## Stool metabolites in mice after 7 Gy irradiation versus unirradiated controls

Mice that had been infused with saline received 7 Gy of total-body caesium-137 irradiation in two fractions 3 hours apart, or were not irradiated. Stool was then profiled by reversed-phase LC-MS in positive mode. Irradiation injures the intestinal epithelium and can alter the gut microbiota, so faecal metabolites may reflect both host and microbial changes.

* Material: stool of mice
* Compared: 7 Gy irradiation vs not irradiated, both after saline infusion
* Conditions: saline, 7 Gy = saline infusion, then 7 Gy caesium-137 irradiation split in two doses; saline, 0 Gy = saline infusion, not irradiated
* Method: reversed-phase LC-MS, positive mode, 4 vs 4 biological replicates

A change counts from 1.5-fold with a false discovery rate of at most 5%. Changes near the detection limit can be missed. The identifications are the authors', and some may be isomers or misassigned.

Of 65 compounds compared, 7 were higher and 3 lower in “saline, 7 Gy” than in “saline, 0 Gy”.

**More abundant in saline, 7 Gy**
molecule,fold,q
Spermidine,5.2-fold,0.02
Citrulline,4.2-fold,0.004
6-Hydroxykynurenic acid,2.8-fold,0.004
Lysine,2.5-fold,0.02
Ornithine,1.9-fold,0.04
CAR 4:0;DC,1.9-fold,0.01
Carnitine,1.7-fold,0.03

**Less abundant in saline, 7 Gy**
metabolite,fold,q
Cytidine,3.8-fold,0.004
"5,10-Methenyltetrahydrofolic acid",3.6-fold,0.04
CAR 12:0,1.9-fold,0.01

The polyamine spermidine rises together with its arginine-pathway precursors ornithine and citrulline. A folate cofactor, 5,10-methenyltetrahydrofolic acid, falls.